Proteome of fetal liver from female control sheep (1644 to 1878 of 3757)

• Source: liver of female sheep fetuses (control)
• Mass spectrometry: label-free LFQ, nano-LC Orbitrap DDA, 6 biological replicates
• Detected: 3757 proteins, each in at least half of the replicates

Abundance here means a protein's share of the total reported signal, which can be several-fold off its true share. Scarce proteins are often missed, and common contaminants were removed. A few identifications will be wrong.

symbol	protein	organism	share (ppm)	detected in
MPI	Mannose-6-phosphate isomerase	Ovis aries	34	6/6
EPB41L2	Erythrocyte membrane protein band 4.1 like 2	Ovis aries	34	6/6
CARKD	ATP-dependent (S)-NAD(P)H-hydrate dehydratase	Ovis aries	34	6/6
LZIC	Leucine zipper and CTNNBIP1 domain containing	Bos taurus	34	6/6
NUDT2	Bis(5'-nucleosyl)-tetraphosphatase [asymmetrical]	Bos taurus	33	6/6
FGF7	Fibroblast growth factor 7	Ovis aries	33	3/6
PPIF	Peptidyl-prolyl cis-trans isomerase F, mitochondrial	Bos taurus	33	6/6
TIMM13	Translocase of inner mitochondrial membrane 13	Equus caballus	33	6/6
RPRD1B	Regulation of nuclear pre-mRNA domain containing 1B	Equus caballus	33	6/6
RPAP1	RNA polymerase II associated protein 1	Ovis aries	33	6/6
PFDN5	Prefoldin subunit 5	Bos taurus	33	6/6
VIL1	Villin 1	Ovis aries	33	5/6
LOC101115694	Uncharacterized protein	Ovis aries	33	6/6
KPNA2	Importin subunit alpha	Bos taurus	33	6/6
GOLPH3	Golgi phosphoprotein 3	Bos taurus	33	6/6
FAF2	FAS-associated factor 2	Bos taurus	33	6/6
RIOX1	Ribosomal oxygenase 1	Bos taurus	33	6/6
LGALS8	Galectin	Bos taurus	33	6/6
NDRG1	Protein NDRG1	Bos taurus	33	6/6
AS3MT	Arsenite methyltransferase	Ovis aries	33	6/6
MSH2	DNA mismatch repair protein Msh2	Bos taurus	33	6/6
PPA2	Pyrophosphatase (inorganic) 2	Ovis aries	33	6/6
MYO18A	Myosin XVIIIA	Ovis aries	33	6/6
CLINT1	Clathrin interactor 1	Bos taurus	33	6/6
RCN1	Reticulocalbin 1	Ovis aries	32	6/6
H1-0	Histone H1.0	Bos taurus	32	6/6
SMC1A	Structural maintenance of chromosomes protein 1A	Bos taurus	32	6/6
ARL6IP1	ADP ribosylation factor like GTPase 6 interacting protein 1	Bos taurus	32	6/6
RRM2	Ribonucleotide reductase regulatory subunit M2	Ovis aries	32	6/6
CHORDC1	Cysteine and histidine-rich domain-containing protein 1	Bos taurus	32	6/6
GGCT	Uncharacterized protein	Ovis aries	32	6/6
VPS4B	Vacuolar protein sorting-associated protein 4B	Bos taurus	32	6/6
EPB41L5	Erythrocyte membrane protein band 4.1 like 5	Ovis aries	32	6/6
PPT1	Palmitoyl-protein thioesterase 1	Ovis aries	32	6/6
DHTKD1	Dehydrogenase E1 and transketolase domain containing 1	Ovis aries	32	6/6
CNPY3	Canopy FGF signaling regulator 3	Ovis aries	32	6/6
RPS29	Small ribosomal subunit protein uS14	Bos taurus	32	6/6
DNAJA3	DnaJ heat shock protein family (Hsp40) member A3	Sus scrofa	32	6/6
SKP1	S-phase kinase-associated protein 1	Bos taurus	32	6/6
GDI1	Rab GDP dissociation inhibitor alpha	Bos taurus	32	6/6
ANP32E	Uncharacterized protein	Sus scrofa	32	6/6
MAT1A	S-adenosylmethionine synthase isoform type-1	Bos taurus	32	5/6
DDAH2	Putative hydrolase DDAH2	Bos taurus	32	6/6
SEC24A	Protein transport protein Sec24A	Bos taurus	32	6/6
VAPA	Vesicle-associated membrane protein-associated protein A	Bos taurus	32	6/6
RPE	Ribulose-phosphate 3-epimerase	Bos taurus	31	6/6
PYCRL	Pyrroline-5-carboxylate reductase	Ovis aries	31	6/6
SDF4	Stromal cell derived factor 4	Equus caballus	31	5/6
UBE2K	Ubiquitin-conjugating enzyme E2 K	Bos taurus	31	6/6
CYFIP1	Cytoplasmic FMR1 interacting protein 1	Sus scrofa	31	6/6
LSM3	U6 snRNA-associated Sm-like protein LSm3	Bos taurus	31	6/6
PLRG1	Pleiotropic regulator 1	Bos taurus	31	6/6
KATNAL2	Katanin p60 ATPase-containing subunit A-like 2	Sus scrofa	31	4/6
SPCS1	Signal peptidase complex subunit 1	Bos taurus	31	5/6
ADSS2	Adenylosuccinate synthetase isozyme 2	Bos taurus	31	6/6
IMPDH2	Inosine-5'-monophosphate dehydrogenase 2	Bos taurus	31	6/6
ACSL4	Acyl-CoA synthetase long chain family member 4	Equus caballus	31	6/6
SGPL1	Sphingosine-1-phosphate lyase 1	Ovis aries	31	6/6
DERL1	Derlin-1	Bos taurus	31	4/6
SBDS	Ribosome maturation protein SBDS	Bos taurus	31	6/6
KNG1	Kininogen 1	Ovis aries	31	6/6
GLOD4	Glyoxalase domain containing 4	Bos taurus	31	6/6
RAB7A	Ras-related protein Rab-7a	Bos taurus	31	6/6
CERS2	Ceramide synthase 2	Bos taurus	31	6/6
SF3A1	Splicing factor 3A subunit 1	Bos taurus	31	6/6
RBM39	RNA binding motif protein 39	Ovis aries	31	6/6
TOMM40	Translocase of outer mitochondrial membrane 40	Ovis aries	31	6/6
PRKAG1	5'-AMP-activated protein kinase subunit gamma-1	Bos taurus	30	6/6
TSTA3	Tissue specific transplantation antigen P35B	Bos taurus	30	6/6
SEPSECS	O-phosphoseryl-tRNA(Sec) selenium transferase	Bos taurus	30	6/6
VASP	Vasodilator-stimulated phosphoprotein	Bos taurus	30	6/6
NDUFA2	NADH dehydrogenase [ubiquinone] 1 alpha subcomplex subunit 2	Bos taurus	30	4/6
STEAP3	STEAP3 metalloreductase	Ovis aries	30	6/6
AHNAK	AHNAK nucleoprotein	Bos taurus	30	6/6
UBFD1	Ubiquitin family domain containing 1	Bos taurus	30	5/6
UQCRB	Cytochrome b-c1 complex subunit 7	Bos taurus	30	6/6
DNAJB2	DnaJ heat shock protein family (Hsp40) member B2	Sus scrofa	30	4/6
PFDN2	Prefoldin subunit 2	Bos taurus	30	6/6
NUCB2	Nucleobindin 2	Ovis aries	30	6/6
A0A2C9C261	Genome polyprotein	Bovine viral diarrhea virus	30	6/6
CKAP5	Cytoskeleton associated protein 5	Ovis aries	30	6/6
HPGD	Hydroxyprostaglandin dehydrogenase 15-(NAD)	Ovis aries	30	6/6
YY1	YY1 transcription factor	Sus scrofa	30	6/6
SLC2A2	Solute carrier family 2 member 2	Ovis aries	30	6/6
ADI1	1,2-dihydroxy-3-keto-5-methylthiopentene dioxygenase	Ovis aries	30	6/6
SNX9	Sorting nexin 9	Ovis aries	30	6/6
PRMT5	Protein arginine N-methyltransferase 5	Bos taurus	30	6/6
PDLIM1	PDZ and LIM domain protein 1	Bos taurus	30	6/6
ANK1	Ankyrin 1	Sus scrofa	30	6/6
LOC101112162	Beta-hexosaminidase	Ovis aries	30	6/6
PRPF31	Pre-mRNA processing factor 31	Equus caballus	30	6/6
SNRPA	U1 small nuclear ribonucleoprotein A	Bos taurus	30	5/6
DAP	Death-associated protein 1	Bos taurus	30	6/6
W5PAN5	Uncharacterized protein	Ovis aries	29	6/6
RAB18	Ras-related protein Rab-18	Bos taurus	29	6/6
TSN	Translin	Bos taurus	29	6/6
PDXK	Pyridoxal kinase	Ovis aries	29	6/6
LOC100158011	Aprotinin	Sus scrofa	29	6/6
APOB	Apolipoprotein B	Bos taurus	29	6/6
VPS29	Vacuolar protein sorting-associated protein 29	Ovis aries	29	6/6
BAG3	BCL2 associated athanogene 3	Ovis aries	29	6/6
NAGLU	N-acetyl-alpha-glucosaminidase	Ovis aries	29	6/6
PAFAH1B3	Platelet-activating factor acetylhydrolase IB subunit alpha1	Bos taurus	29	6/6
NDUFB5	NADH:ubiquinone oxidoreductase subunit B5	Ovis aries	29	6/6
TWF1	Twinfilin-1	Bos taurus	29	6/6
HSD17B4	Hydroxysteroid (17-beta) dehydrogenase 4	Bos taurus	29	6/6
MYLK	Myosin light chain kinase, smooth muscle	Sus scrofa	29	6/6
NCBP1	Nuclear cap binding protein subunit 1	Ovis aries	29	6/6
TPD52	Tumor protein D52	Bos taurus	29	5/6
SEC16A	Protein transport protein sec16	Ovis aries	29	6/6
ATP2A2	Calcium-transporting ATPase	Bos taurus	29	6/6
SMARCC1	SWI/SNF related, matrix associated, actin dependent regulator of chromatin subfamily c member 1	Bos taurus	29	6/6
OSBP	Oxysterol-binding protein	Equus caballus	29	6/6
BAG6	Large proline-rich protein BAG6	Sus scrofa	29	6/6
TXN2	Thioredoxin, mitochondrial	Bos taurus	29	6/6
PURA	DNA binding protein pur-alpha	Ovis aries	29	6/6
ACOT9	Acyl-coenzyme A thioesterase 9, mitochondrial	Bos taurus	29	6/6
ANKFY1	Ankyrin repeat and FYVE domain containing 1	Ovis aries	29	6/6
TCAF2	Uncharacterized protein	Equus caballus	29	5/6
HSPH1	Heat shock protein family H (Hsp110) member 1	Equus caballus	29	6/6
PKP2	Plakophilin 2	Ovis aries	29	6/6
APOA2	Apolipoprotein A2	Ovis aries	29	6/6
SKIV2L2	Ski2 like RNA helicase 2	Bos taurus	29	6/6
BCKDK	Branched chain ketoacid dehydrogenase kinase	Ovis aries	29	6/6
LOC101119509	Uncharacterized protein	Ovis aries	29	6/6
ALS2	ALS2, alsin Rho guanine nucleotide exchange factor	Bos taurus	28	3/6
MYO5A	Myosin VA	Ovis aries	28	6/6
MPST	Mercaptopyruvate sulfurtransferase	Sus scrofa	28	4/6
MIOX	Myo-inositol oxygenase	Ovis aries	28	6/6
ITPA	Inosine triphosphate pyrophosphatase	Bos taurus	28	6/6
MAPRE2	Microtubule associated protein RP/EB family member 2	Ovis aries	28	6/6
CDH2	Cadherin 2	Ovis aries	28	6/6
MYH14	Myosin heavy chain 14	Bos taurus	28	6/6
CGN	Cingulin	Ovis aries	28	6/6
B6A7R0	Tubulin alpha chain	Sus scrofa	28	5/6
SCLY	Selenocysteine lyase	Bos taurus	28	6/6
S100B	Protein S100-B	Bos taurus	28	5/6
TFAM	Transcription factor A, mitochondrial	Capra hircus	28	5/6
ADH6	Alcohol dehydrogenase 6 (class V)	Ovis aries	28	4/6
UFM1	Ubiquitin-fold modifier 1	Bos taurus	28	5/6
DBT	Dihydrolipoamide acetyltransferase component of pyruvate dehydrogenase complex	Equus caballus	28	5/6
PDS5A	PDS5 cohesin associated factor A	Ovis aries	28	6/6
SAR1B	Small COPII coat GTPase SAR1B	Bos taurus	28	6/6
OXSR1	Oxidative stress responsive 1	Equus caballus	28	6/6
UBAP2L	UBAP2L protein	Bos taurus	28	6/6
TBRG4	FAST kinase domain-containing protein 4	Bos taurus	28	6/6
CYP27A1	Cytochrome P450 family 27 subfamily A member 1	Ovis aries	28	6/6
UBA6	Ubiquitin like modifier activating enzyme 6	Ovis aries	28	6/6
TMEM205	Transmembrane protein 205	Ovis aries	28	5/6
HSPA13	Heat shock 70 kDa protein 13	Bos taurus	28	6/6
GUK1	Guanylate kinase	Bos taurus	28	6/6
SEPTIN8	Septin-8	Bos taurus	28	6/6
POLDIP2	DNA polymerase delta interacting protein 2	Bos taurus	28	6/6
MYL1	Myosin light chain 1/3, skeletal muscle isoform	Bos taurus	28	6/6
GORASP2	Golgi reassembly stacking protein 2	Sus scrofa	28	6/6
SRRT	Serrate RNA effector molecule homolog	Bos taurus	28	6/6
ZNF326	DBIRD complex subunit ZNF326	Bos taurus	28	6/6
CROT	Carnitine O-octanoyltransferase	Ovis aries	27	6/6
M6PR	Cation-dependent mannose-6-phosphate receptor	Bos taurus	27	6/6
HIKESHI	Protein Hikeshi	Bos taurus	27	6/6
RPL26	Large ribosomal subunit protein uL24	Bos taurus	27	6/6
PAPSS1	3-phosphoadenosine 5-phosphosulfate synthase 1	Ovis aries	27	6/6
RBM4	RNA-binding protein 4	Bos taurus	27	6/6
LSM8	U6 snRNA-associated Sm-like protein LSm8	Bos taurus	27	5/6
FKBP8	Peptidylprolyl isomerase	Bos taurus	27	6/6
CTTN	Cortactin	Bos taurus	27	6/6
FMO5	Flavin-containing monooxygenase	Ovis aries	27	6/6
TIMM9	Translocase of inner mitochondrial membrane 9	Sus scrofa	27	6/6
TPM1	Tropomyosin alpha-1 chain	Sus scrofa	27	6/6
ESAM	Endothelial cell adhesion molecule	Bos taurus	27	6/6
FXR1	FMR1 autosomal homolog 1	Sus scrofa	27	6/6
CAPRIN1	Caprin-1	Bos taurus	27	6/6
CCT6A	Uncharacterized protein	Sus scrofa	27	6/6
NDUFB11	Uncharacterized protein	Ovis aries	27	6/6
SMC4	Structural maintenance of chromosomes protein	Bos taurus	27	6/6
BID	BH3 interacting domain death agonist	Ovis aries	27	6/6
PDCD6	Uncharacterized protein	Equus caballus	27	6/6
RIPK1	Receptor interacting serine/threonine kinase 1	Bos taurus	27	6/6
LGALS3BP	Galectin 3 binding protein	Ovis aries	27	6/6
TMOD3	Tropomodulin 3	Ovis aries	27	6/6
CAPZA2	F-actin-capping protein subunit alpha-2	Bos taurus	27	6/6
GAPVD1	GTPase-activating protein and VPS9 domain-containing protein 1	Bos taurus	27	6/6
SNTB1	Syntrophin beta 1	Bos taurus	27	6/6
SNW1	SNW domain-containing protein 1	Bos taurus	27	6/6
CRKL	CRK like proto-oncogene, adaptor protein	Sus scrofa	26	6/6
PDCL3	Phosducin like 3	Ovis aries	26	6/6
FUSIP1	FUS interacting protein (Serine/arginine-rich) 1	Bos taurus	26	6/6
W5PD03	Uncharacterized protein	Ovis aries	26	6/6
NUP133	Uncharacterized protein	Ovis aries	26	6/6
LOC101113728	Clusterin	Ovis aries	26	6/6
RAPH1	Ras association (RalGDS/AF-6) and pleckstrin homology domains 1	Bos taurus	26	4/6
SPTAN1	Spectrin alpha, non-erythrocytic 1	Equus caballus	26	6/6
LMNA	Prelamin-A/C	Sus scrofa	26	5/6
SKIC8	Superkiller complex protein 8	Bos taurus	26	6/6
MTX2	Metaxin 2	Bos taurus	26	6/6
DNAJC6	DnaJ-like protein subfamily C member 6	Sus scrofa	26	6/6
GTF2I	General transcription factor II-I	Bos taurus	26	6/6
UMPS	Uridine monophosphate synthetase	Ovis aries	26	6/6
TXNDC12	Thioredoxin domain-containing protein 12	Bos taurus	26	6/6
EEA1	Early endosome antigen 1	Ovis aries	26	6/6
PIN1	Peptidyl-prolyl cis-trans isomerase NIMA-interacting 1	Bos taurus	26	6/6
ADK	Uncharacterized protein	Bos taurus	26	3/6
NLN	Neurolysin	Ovis aries	26	6/6
PCYT2	Ethanolamine-phosphate cytidylyltransferase	Bos taurus	26	6/6
LOC101114310	5-formyltetrahydrofolate cyclo-ligase	Bos taurus	26	6/6
ARG2	Arginase-2, mitochondrial	Bos taurus	26	6/6
RIDA	2-iminobutanoate/2-iminopropanoate deaminase	Capra hircus	25	6/6
SLC35A3	UDP-N-acetylglucosamine transporter	Bos taurus	25	4/6
HDHD2	Haloacid dehalogenase-like hydrolase domain-containing protein 2	Bos taurus	25	6/6
W5PLN1	Uncharacterized protein	Ovis aries	25	4/6
TBC1D17	TBC1 domain family member 17	Ovis aries	25	6/6
AFM	Afamin	Ovis aries	25	6/6
RPLP2	60S acidic ribosomal protein P2	Sus scrofa	25	5/6
TUBB2B	Tubulin beta-2B chain	Bos taurus	25	6/6
NUP160	Nucleoporin 160	Ovis aries	25	6/6
AGO2	Protein argonaute-2	Bos taurus	25	6/6
SHTN1	Shootin 1	Ovis aries	25	6/6
SEC11A	Signal peptidase complex catalytic subunit SEC11A	Bos taurus	25	6/6
PRPS1L1	Phosphoribosyl pyrophosphate synthetase 1-like 1	Bos taurus	25	3/6
ATAD3	ATPase family AAA domain-containing protein 3	Bos taurus	25	6/6
Dlk	Delta like non-canonical Notch ligand 1	Bos taurus	25	6/6
LOC101102047	Uncharacterized protein	Ovis aries	25	6/6
LRRC47	Leucine rich repeat containing 47	Ovis aries	25	6/6
ARFGEF1	Brefeldin A-inhibited guanine nucleotide-exchange protein 1	Bos taurus	25	6/6
UFC1	Ubiquitin-fold modifier-conjugating enzyme 1	Bos taurus	25	6/6
SAPS3	Protein phosphatase 6 regulatory subunit 3	Bos taurus	25	6/6
TSPO	Translocator protein	Ovis aries	25	6/6
USP7	MATH (Meprin-associated Traf homology) domain containing family member (Math-33)-like	Bos taurus	25	6/6
CSAD	Cysteine sulfinic acid decarboxylase	Bos taurus	25	6/6
LPGAT1	Lysophosphatidylglycerol acyltransferase 1	Bos taurus	25	6/6
LECT2	Leukocyte cell-derived chemotaxin-2	Bos taurus	25	6/6
CYP2B6	Cytochrome P450 family 2 subfamily B member 6	Ovis aries	25	6/6
XPO5	Exportin 5	Ovis aries	25	6/6
ITIH3	Inter-alpha-trypsin inhibitor heavy chain 3	Ovis aries	25	6/6
COQ9	Coenzyme Q9	Ovis aries	25	6/6